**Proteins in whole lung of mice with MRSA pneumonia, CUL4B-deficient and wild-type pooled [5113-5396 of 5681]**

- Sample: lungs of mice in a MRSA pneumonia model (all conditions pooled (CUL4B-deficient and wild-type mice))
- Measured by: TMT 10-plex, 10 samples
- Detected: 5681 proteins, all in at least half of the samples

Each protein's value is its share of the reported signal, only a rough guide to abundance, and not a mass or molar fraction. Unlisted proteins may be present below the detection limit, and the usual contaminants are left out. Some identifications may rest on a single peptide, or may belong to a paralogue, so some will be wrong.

| Rank | Gene | Description | Amount (ppm) |
| --- | --- | --- | --- |
| 5113 | Cog7 | Component of oligomeric Golgi complex 7 | 4.9 |
| 5114 | Ifitm2 | Interferon-induced transmembrane protein 2 | 4.9 |
| 5115 | Akap8l | A-kinase anchor protein 8-like | 4.9 |
| 5116 | Dmap1 | DNA methyltransferase 1-associated protein 1 | 4.9 |
| 5117 | Enpp3 | Ectonucleotide pyrophosphatase/phosphodiesterase family member 3 | 4.9 |
| 5118 | Serpinb2 | Plasminogen activator inhibitor 2, macrophage | 4.9 |
| 5119 | 5730455P16Rik | RIKEN cDNA 5730455P16 gene | 4.9 |
| 5120 | 4833439L19Rik | Putative monooxygenase p33MONOX | 4.9 |
| 5121 | Chchd7 | Coiled-coil-helix-coiled-coil-helix domain-containing protein 7 | 4.9 |
| 5122 | Rcor1 | REST corepressor 1 | 4.9 |
| 5123 | Mink1 | Misshapen-like kinase 1 | 4.9 |
| 5124 | Polr3f | DNA-directed RNA polymerase III subunit RPC6 | 4.9 |
| 5125 | Gas2l3 | GAS2-like protein 3 | 4.9 |
| 5126 | Dkk3 | Dickkopf-related protein 3 | 4.9 |
| 5127 | Faim | Fas apoptotic inhibitory molecule 1 | 4.9 |
| 5128 | Radil | Ras-associating and dilute domain-containing protein | 4.8 |
| 5129 | Mfsd6 | Major facilitator superfamily domain-containing protein 6 | 4.8 |
| 5130 | Tank | TRAF family member-associated NF-kappa-B activator | 4.8 |
| 5131 | Saraf | Store-operated calcium entry-associated regulatory factor | 4.8 |
| 5132 | Mtcl1 | Microtubule cross-linking factor 1 | 4.8 |
| 5133 | Supt4a | SPT4A, DSIF elongation factor subunit | 4.8 |
| 5134 | Ift56 | Intraflagellar transport protein 56 | 4.8 |
| 5135 | Ppp1r13b | Apoptosis-stimulating of p53 protein 1 | 4.8 |
| 5136 | Smg8 | Nonsense-mediated mRNA decay factor SMG8 | 4.8 |
| 5137 | Igkv4-53 | Immunoglobulin kappa variable 4-53 | 4.8 |
| 5138 | Slc2a1 | Solute carrier family 2, facilitated glucose transporter member 1 | 4.8 |
| 5139 | Ergic3 | Endoplasmic reticulum-Golgi intermediate compartment protein 3 | 4.7 |
| 5140 | Dnajb5 | DnaJ homolog subfamily B member 5 | 4.7 |
| 5141 | Dnajc5 | DnaJ homolog subfamily C member 5 | 4.7 |
| 5142 | Letmd1 | LETM1 domain-containing protein 1 | 4.7 |
| 5143 | Plekhg4 | Pleckstrin homology domain-containing, family G (with RhoGef domain) member 4 | 4.7 |
| 5144 | Castor2 | Cytosolic arginine sensor for mTORC1 subunit 2 | 4.7 |
| 5145 | C2cd2 | C2 domain-containing protein 2 | 4.7 |
| 5146 | Tsc22d4 | TSC22 domain family protein 4 | 4.7 |
| 5147 | Hacd2 | Very-long-chain (3R)-3-hydroxyacyl-CoA dehydratase 2 | 4.7 |
| 5148 | Erlec1 | Endoplasmic reticulum lectin 1 | 4.7 |
| 5149 | Alkbh5 | RNA demethylase ALKBH5 | 4.7 |
| 5150 | Pola1 | DNA polymerase alpha catalytic subunit | 4.7 |
| 5151 | Nfix | Nuclear factor 1 X-type | 4.7 |
| 5152 | Gigyf2 | GRB10-interacting GYF protein 2 | 4.7 |
| 5153 | Slc38a10 | Putative sodium-coupled neutral amino acid transporter 10 | 4.7 |
| 5154 | Wwp2 | NEDD4-like E3 ubiquitin-protein ligase WWP2 | 4.7 |
| 5155 | Ntan1 | Protein N-terminal asparagine amidohydrolase | 4.6 |
| 5156 | Esrp2 | Epithelial splicing regulatory protein 2 | 4.6 |
| 5157 | Hmcn1 | Hemicentin-1 | 4.6 |
| 5158 | Il18bp | Interleukin-18-binding protein | 4.6 |
| 5159 | Nova2 | RNA-binding protein Nova-2 | 4.6 |
| 5160 | Igkv4-63 | Immunoglobulin kappa variable 4-63 | 4.6 |
| 5161 | Icosl | Icos ligand | 4.6 |
| 5162 | Hps1 | Hermansky-Pudlak syndrome 1 protein homolog | 4.6 |
| 5163 | Uprt | Uracil phosphoribosyltransferase homolog | 4.6 |
| 5164 | Ldhd | Probable D-lactate dehydrogenase, mitochondrial | 4.6 |
| 5165 | Pkig | cAMP-dependent protein kinase inhibitor gamma | 4.6 |
| 5166 | Tamm41 | Phosphatidate cytidylyltransferase, mitochondrial | 4.6 |
| 5167 | Zfp326 | Zinc finger protein 326 | 4.6 |
| 5168 | Irf6 | Interferon regulatory factor 6 | 4.6 |
| 5169 | Map4k5 | Mitogen-activated protein kinase kinase kinase kinase 5 | 4.6 |
| 5170 | Arhgap18 | Rho GTPase-activating protein 18 | 4.6 |
| 5171 | Ldb2 | LIM domain-binding protein 2 | 4.5 |
| 5172 | Ighv1-69 | Immunoglobulin heavy variable 1-69 | 4.5 |
| 5173 | Arsa | Arylsulfatase A | 4.5 |
| 5174 | Kctd5 | BTB/POZ domain-containing protein KCTD5 | 4.5 |
| 5175 | Rbm5 | RNA-binding protein 5 | 4.5 |
| 5176 | Uxs1 | UDP-glucuronic acid decarboxylase 1 | 4.5 |
| 5177 | Septin1 | Septin-1 | 4.5 |
| 5178 | Trappc2l | Trafficking protein particle complex subunit 2-like protein | 4.5 |
| 5179 | Ccdc181 | Coiled-coil domain-containing protein 181 | 4.5 |
| 5180 | Tnpo2 | Transportin-2 | 4.5 |
| 5181 | Sdhc | Succinate dehydrogenase cytochrome b560 subunit, mitochondrial | 4.5 |
| 5182 | Ccnd1 | G1/S-specific cyclin-D1 | 4.5 |
| 5183 | 2700097O09Rik | RIKEN cDNA 2700097O09 gene | 4.5 |
| 5184 | Spryd3 | SPRY domain-containing 3 | 4.5 |
| 5185 | Taf5 | Transcription initiation factor TFIID subunit 5 | 4.5 |
| 5186 | Tmub1 | Transmembrane and ubiquitin-like domain-containing protein 1 | 4.4 |
| 5187 | Nsmaf | Protein FAN | 4.4 |
| 5188 | Fitm2 | Acyl-coenzyme A diphosphatase FITM2 | 4.4 |
| 5189 | Rpl22l1 | Ribosomal protein eL22-like 1 | 4.4 |
| 5190 | Pik3ap1 | Phosphoinositide 3-kinase adapter protein 1 | 4.4 |
| 5191 | Cnot6l | CCR4-NOT transcription complex subunit 6-like | 4.4 |
| 5192 | Rcc1 | Regulator of chromosome condensation | 4.4 |
| 5193 | Tmtc3 | Protein O-mannosyl-transferase TMTC3 | 4.4 |
| 5194 | Nat10 | RNA cytidine acetyltransferase | 4.4 |
| 5195 | Gemin5 | Gem-associated protein 5 | 4.4 |
| 5196 | Ighv14-2 | Immunoglobulin heavy variable 14-2 | 4.4 |
| 5197 | Irf2 | Interferon regulatory factor 2 | 4.4 |
| 5198 | Mpp7 | MAGUK p55 subfamily member 7 | 4.4 |
| 5199 | Arhgef5 | Rho guanine nucleotide exchange factor 5 | 4.4 |
| 5200 | Sirt1 | NAD-dependent protein deacetylase sirtuin-1 | 4.4 |
| 5201 | Mff | Mitochondrial fission factor | 4.4 |
| 5202 | Cstf2t | Cleavage stimulation factor subunit 2 tau variant | 4.4 |
| 5203 | Xrcc5 | X-ray repair cross-complementing protein 5 | 4.3 |
| 5204 | Taf10 | Transcription initiation factor TFIID subunit 10 | 4.3 |
| 5205 | Adgrl3 | Adhesion G protein-coupled receptor L3 | 4.3 |
| 5206 | 0610010K14Rik | RIKEN cDNA 0610010K14 gene | 4.3 |
| 5207 | Lmod1 | Leiomodin-1 | 4.3 |
| 5208 | Znf185 | Zinc finger protein 185 | 4.3 |
| 5209 | Fbxl15 | F-box/LRR-repeat protein 15 | 4.3 |
| 5210 | Rsrc2 | Arginine/serine-rich coiled-coil protein 2 | 4.3 |
| 5211 | Ube3c | Ubiquitin-protein ligase E3C | 4.3 |
| 5212 | Apom | Apolipoprotein M | 4.3 |
| 5213 | Traf3ip3 | TRAF3-interacting JNK-activating modulator | 4.3 |
| 5214 | Pdp2 | [Pyruvate dehydrogenase [acetyl-transferring]]-phosphatase 2, mitochondrial | 4.3 |
| 5215 | Gm42742 | Predicted gene 42742 | 4.3 |
| 5216 | Polr1a | DNA-directed RNA polymerase | 4.3 |
| 5217 | Cass4 | Cas scaffolding protein family member 4 | 4.3 |
| 5218 | Tgfbr1 | Receptor protein serine/threonine kinase | 4.2 |
| 5219 | Ctr9 | RNA polymerase-associated protein CTR9 homolog | 4.2 |
| 5220 | Dock10 | Dedicator of cytokinesis protein 10 | 4.2 |
| 5221 | Mlf1 | Myeloid leukemia factor 1 | 4.2 |
| 5222 | Lsm1 | U6 snRNA-associated Sm-like protein LSm1 | 4.2 |
| 5223 | Gpt2 | Alanine aminotransferase 2 | 4.2 |
| 5224 | Nfatc1 | Nuclear factor of activated T-cells c1 isoform IA-IXL | 4.2 |
| 5225 | Adgrl4 | Adhesion G protein-coupled receptor L4 | 4.2 |
| 5226 | Plscr4 | Phospholipid scramblase 4 | 4.2 |
| 5227 | Thtpa | Thiamine-triphosphatase | 4.2 |
| 5228 | Sin3b | Paired amphipathic helix protein Sin3b | 4.2 |
| 5229 | Scaf8 | SR-related and CTD-associated factor 8 | 4.2 |
| 5230 | Dach1 | Dachshund homolog 1 | 4.2 |
| 5231 | Fgd5 | FYVE, RhoGEF and PH domain-containing protein 5 | 4.2 |
| 5232 | Ankrd27 | Ankyrin repeat domain-containing protein 27 | 4.2 |
| 5233 | Coq6 | Ubiquinone biosynthesis monooxygenase COQ6, mitochondrial | 4.2 |
| 5234 | Cdc123 | Translation initiation factor eIF2 assembly protein | 4.1 |
| 5235 | Hmg20a | High mobility group protein 20A | 4.1 |
| 5236 | Fyttd1 | UAP56-interacting factor | 4.1 |
| 5237 | Zswim2 | E3 ubiquitin-protein ligase Zswim2 | 4.1 |
| 5238 | Nxt1 | NTF2-related export protein 1 | 4.1 |
| 5239 | Bzw2 | eIF5-mimic protein 1 | 4.1 |
| 5240 | Mrps10 | Small ribosomal subunit protein uS10m | 4.1 |
| 5241 | Drap1 | Dr1-associated corepressor | 4.1 |
| 5242 | Ushbp1 | Harmonin-binding protein USHBP1 | 4.1 |
| 5243 | Papola | Poly(A) polymerase alpha | 4.1 |
| 5244 | Washc3 | Coiled-coil domain-containing protein 53 | 4.1 |
| 5245 | Mrpl24 | Large ribosomal subunit protein uL24m | 4 |
| 5246 | Rfx1 | MHC class II regulatory factor RFX1 | 4 |
| 5247 | Lyz1 | Lysozyme C-1 | 4 |
| 5248 | Arhgef11 | Rho guanine nucleotide exchange factor (GEF) 11 | 4 |
| 5249 | Steap3 | Metalloreductase STEAP3 | 4 |
| 5250 | Mpp2 | MAGUK p55 subfamily member 2 | 4 |
| 5251 | Znf24 | Zinc finger protein 24 | 4 |
| 5252 | Dpm3 | Dolichol-phosphate mannosyltransferase subunit 3 | 4 |
| 5253 | Prmt3 | Protein arginine N-methyltransferase 3 | 4 |
| 5254 | Lemd2 | LEM domain-containing protein 2 | 4 |
| 5255 | Tlk2 | Serine/threonine-protein kinase tousled-like 2 | 4 |
| 5256 | Tpst2 | Protein-tyrosine sulfotransferase | 4 |
| 5257 | Dok2 | Docking protein 2 | 4 |
| 5258 | Trex1 | Three-prime repair exonuclease 1 | 4 |
| 5259 | Prr15l | Proline-rich protein 15-like protein | 4 |
| 5260 | Smug1 | Single-strand selective monofunctional uracil DNA glycosylase | 4 |
| 5261 | Mettl3 | N(6)-adenosine-methyltransferase catalytic subunit METTL3 | 3.9 |
| 5262 | Med1 | Mediator of RNA polymerase II transcription subunit 1 | 3.9 |
| 5263 | Smpd1 | Sphingomyelin phosphodiesterase | 3.9 |
| 5264 | Mt-Cyb | Cytochrome b | 3.9 |
| 5265 | Ighv9-4 | Immunoglobulin heavy variable 9-4 | 3.9 |
| 5266 | Ighv1-53 | Immunoglobulin heavy variable 1-53 | 3.9 |
| 5267 | Ighv1-77 | Immunoglobulin heavy variable 1-77 | 3.9 |
| 5268 | Cd109 | CD109 antigen | 3.9 |
| 5269 | Gna12 | Guanine nucleotide-binding protein subunit alpha-12 | 3.9 |
| 5270 | Ptrhd1 | Putative peptidyl-tRNA hydrolase PTRHD1 | 3.9 |
| 5271 | Heatr3 | HEAT repeat-containing protein 3 | 3.9 |
| 5272 | Mrpl12 | Large ribosomal subunit protein bL12m | 3.9 |
| 5273 | Ppp2r2d | Serine/threonine-protein phosphatase 2A 55 kDa regulatory subunit B delta isoform | 3.9 |
| 5274 | Kmt2d | [Histone H3]-lysine(4) N-methyltransferase | 3.8 |
| 5275 | Slc27a3 | Long-chain fatty acid transport protein 3 | 3.8 |
| 5276 | F8a1 | 40-kDa huntingtin-associated protein | 3.8 |
| 5277 | Hpd | 4-hydroxyphenylpyruvate dioxygenase | 3.8 |
| 5278 | Tfip11 | Tuftelin-interacting protein 11 | 3.8 |
| 5279 | Dcaf11 | DDB1- and CUL4-associated factor 11 | 3.8 |
| 5280 | Adar | Double-stranded RNA-specific adenosine deaminase | 3.8 |
| 5281 | Heatr5b | HEAT repeat-containing protein 5B | 3.8 |
| 5282 | Atg16l1 | Autophagy-related protein 16-1 | 3.8 |
| 5283 | Slc16a2 | Monocarboxylate transporter 8 | 3.8 |
| 5284 | Akr1c12 | Aldo-keto reductase a | 3.8 |
| 5285 | Myo5c | Myosin VC | 3.8 |
| 5286 | Gja1 | Gap junction alpha-1 protein | 3.8 |
| 5287 | Bmp2k | BMP-2-inducible protein kinase | 3.8 |
| 5288 | Wipf2 | WAS/WASL-interacting protein family member 2 | 3.8 |
| 5289 | Msto1 | Protein misato homolog 1 | 3.8 |
| 5290 | Spen | Msx2-interacting protein | 3.7 |
| 5291 | Cdc42ep2 | Cdc42 effector protein 2 | 3.7 |
| 5292 | Junb | Transcription factor JunB | 3.7 |
| 5293 | Hlcs | Biotin--protein ligase | 3.7 |
| 5294 | Fbxl20 | F-box/LRR-repeat protein 20 | 3.7 |
| 5295 | Pard3b | Ortholog of human amyotrophic lateral sclerosis 2 (Juvenile) chromosome region, candidate 19 (ALS2CR19) | 3.7 |
| 5296 | Slc23a2 | Solute carrier family 23 member 2 | 3.7 |
| 5297 | Vps41 | Vacuolar protein sorting-associated protein 41 homolog | 3.7 |
| 5298 | Tlr3 | Toll-like receptor 3 | 3.7 |
| 5299 | Ighv1-78 | Immunoglobulin heavy variable 1-78 | 3.7 |
| 5300 | Baz1b | Tyrosine-protein kinase BAZ1B | 3.7 |
| 5301 | Pitpnm2 | Membrane-associated phosphatidylinositol transfer protein 2 | 3.6 |
| 5302 | Rpain | RPA-interacting protein | 3.6 |
| 5303 | Atp11b | Phospholipid-transporting ATPase IF | 3.6 |
| 5304 | Scai | Protein SCAI | 3.6 |
| 5305 | Gm28042 | Phospholipase A2 | 3.6 |
| 5306 | Mrps30 | Large ribosomal subunit protein mL65 | 3.6 |
| 5307 | Hoga1 | 4-hydroxy-2-oxoglutarate aldolase, mitochondrial | 3.6 |
| 5308 | Nfkbia | NF-kappa-B inhibitor alpha | 3.6 |
| 5309 | Ak4 | Adenylate kinase 4, mitochondrial | 3.6 |
| 5310 | Ncdn | Neurochondrin | 3.6 |
| 5311 | Ncam1 | Neural cell adhesion molecule 1 | 3.6 |
| 5312 | Nelfcd | Negative elongation factor D | 3.6 |
| 5313 | Taf4 | TATA-box-binding protein-associated factor 4 | 3.6 |
| 5314 | Gskip | GSK3B-interacting protein | 3.6 |
| 5315 | Apc | Adenomatosis polyposis coli | 3.6 |
| 5316 | Rab3il1 | Guanine nucleotide exchange factor for Rab-3A | 3.5 |
| 5317 | Zc3h13 | Zinc finger CCCH domain-containing protein 13 | 3.5 |
| 5318 | Trmt10c | tRNA methyltransferase 10 homolog C | 3.5 |
| 5319 | Plcl1 | Inactive phospholipase C-like protein 1 | 3.5 |
| 5320 | S100b | Protein S100-B | 3.5 |
| 5321 | Rps6kb1 | Ribosomal protein S6 kinase beta-1 | 3.5 |
| 5322 | Zhx3 | Zinc fingers and homeoboxes protein 3 | 3.5 |
| 5323 | Tmem245 | Transmembrane protein 245 | 3.5 |
| 5324 | Mrpl47 | Large ribosomal subunit protein uL29m | 3.5 |
| 5325 | Paxx | Protein PAXX | 3.5 |
| 5326 | Commd10 | COMM domain-containing protein 10 | 3.5 |
| 5327 | Sema4a | Semaphorin-4A | 3.5 |
| 5328 | Prkcz | Protein kinase C zeta type | 3.5 |
| 5329 | Tek | Receptor protein-tyrosine kinase | 3.5 |
| 5330 | Znf622 | Cytoplasmic 60S subunit biogenesis factor ZNF622 | 3.5 |
| 5331 | Tmem243 | Transmembrane protein 243, mitochondrial | 3.5 |
| 5332 | Tspan13 | Tetraspanin-13 | 3.5 |
| 5333 | Plxnc1 | Plexin-C1 | 3.5 |
| 5334 | Tarbp2 | RISC-loading complex subunit TARBP2 | 3.5 |
| 5335 | Ighv1-9 | Immunoglobulin heavy variable V1-9 | 3.5 |
| 5336 | Ensa | Alpha-endosulfine | 3.5 |
| 5337 | Samd4a | Protein Smaug homolog 1 | 3.5 |
| 5338 | Mrto4 | mRNA turnover protein 4 homolog | 3.5 |
| 5339 | Wdr54 | WD repeat-containing protein 54 | 3.5 |
| 5340 | Znf706 | Zinc finger protein 706 | 3.5 |
| 5341 | Lox | Protein-lysine 6-oxidase | 3.5 |
| 5342 | Rrm2b | Ribonucleoside-diphosphate reductase subunit M2 B | 3.5 |
| 5343 | Ostm1 | Osteopetrosis-associated transmembrane protein 1 | 3.4 |
| 5344 | Pfkfb1 | 6-phosphofructo-2-kinase/fructose-2,6-bisphosphatase 1 | 3.4 |
| 5345 | Stab1 | Stabilin-1 | 3.4 |
| 5346 | Cnnm3 | Metal transporter CNNM3 | 3.4 |
| 5347 | Ighv8-8 | Immunoglobulin heavy variable 8-8 | 3.4 |
| 5348 | Slc29a1 | Equilibrative nucleoside transporter 1 | 3.4 |
| 5349 | Tmem256 | Transmembrane protein 256 | 3.4 |
| 5350 | Ppp1r16a | Protein phosphatase 1 regulatory subunit 16A | 3.4 |
| 5351 | Dhrs13 | Dehydrogenase/reductase SDR family member 13 | 3.4 |
| 5352 | Angpt2 | Angiopoietin-2 | 3.4 |
| 5353 | Rdh10 | Retinol dehydrogenase 10 | 3.4 |
| 5354 | Vamp2 | Synaptobrevin-2 | 3.4 |
| 5355 | Nr2c2ap | Nuclear receptor 2C2-associated protein | 3.4 |
| 5356 | Myh2 | Myosin-2 | 3.3 |
| 5357 | Cdc27 | Cell division cycle protein 27 homolog | 3.3 |
| 5358 | Rbks | Ribokinase | 3.3 |
| 5359 | Pip4p2 | Type 2 phosphatidylinositol 4,5-bisphosphate 4-phosphatase | 3.3 |
| 5360 | F3 | Tissue factor | 3.3 |
| 5361 | Tmf1 | TATA element modulatory factor | 3.3 |
| 5362 | Cxcl3 | C-X-C motif chemokine 3 | 3.3 |
| 5363 | Fyn | Tyrosine-protein kinase Fyn | 3.3 |
| 5364 | Galc | Galactocerebrosidase | 3.3 |
| 5365 | Igkv6-23 | Immunoglobulin kappa variable 6-23 | 3.3 |
| 5366 | Rhob | Rho-related GTP-binding protein RhoB | 3.3 |
| 5367 | Mtnd4l | NADH-ubiquinone oxidoreductase chain 4L | 3.3 |
| 5368 | Phf14 | PHD finger protein 14 | 3.3 |
| 5369 | Gzmb | Granzyme B(G,H) | 3.2 |
| 5370 | Brap | BRCA1-associated protein | 3.2 |
| 5371 | Golga1 | Golgin subfamily A member 1 | 3.2 |
| 5372 | Nip7 | 60S ribosome subunit biogenesis protein NIP7 homolog | 3.2 |
| 5373 | Exog | Nuclease EXOG, mitochondrial | 3.2 |
| 5374 | Cog4 | Conserved oligomeric Golgi complex subunit 4 | 3.2 |
| 5375 | Yif1b | Protein YIF1 | 3.2 |
| 5376 | Clp1 | Polyribonucleotide 5'-hydroxyl-kinase Clp1 | 3.2 |
| 5377 | Mvb12a | Multivesicular body subunit 12A | 3.2 |
| 5378 | Arfgef1 | Brefeldin A-inhibited guanine nucleotide-exchange protein 1 | 3.2 |
| 5379 | Mtif2 | Translation initiation factor IF-2, mitochondrial | 3.2 |
| 5380 | Uqcrh | Cytochrome b-c1 complex subunit 6, mitochondrial | 3.2 |
| 5381 | Rrs1 | Ribosome biogenesis regulatory protein homolog | 3.2 |
| 5382 | Hspbap1 | HSPB1-associated protein 1 | 3.2 |
| 5383 | Tm6sf1 | Transmembrane 6 superfamily member 1 | 3.2 |
| 5384 | Trpv2 | Transient receptor potential cation channel subfamily V member 2 | 3.2 |
| 5385 | Comtd1 | Catechol O-methyltransferase domain-containing protein 1 | 3.2 |
| 5386 | Serpina3c | Serine protease inhibitor A3C | 3.2 |
| 5387 | Cdkn2aipnl | CDKN2AIP N-terminal-like protein | 3.2 |
| 5388 | Kpna1 | Importin subunit alpha-5 | 3.2 |
| 5389 | Med14 | Mediator of RNA polymerase II transcription subunit 14 | 3.1 |
| 5390 | Mrpl38 | Large ribosomal subunit protein mL38 | 3.1 |
| 5391 | Scoc | Short coiled-coil protein | 3.1 |
| 5392 | Pip5k1c | Phosphatidylinositol 4-phosphate 5-kinase type-1 gamma | 3.1 |
| 5393 | Chrac1 | Chromatin accessibility complex protein 1 | 3.1 |
| 5394 | Dph6 | Diphthine--ammonia ligase | 3.1 |
| 5395 | Trmt11 | tRNA (guanine(10)-N2)-methyltransferase homolog | 3.1 |
| 5396 | Vps13a | Intermembrane lipid transfer protein VPS13A | 3.1 |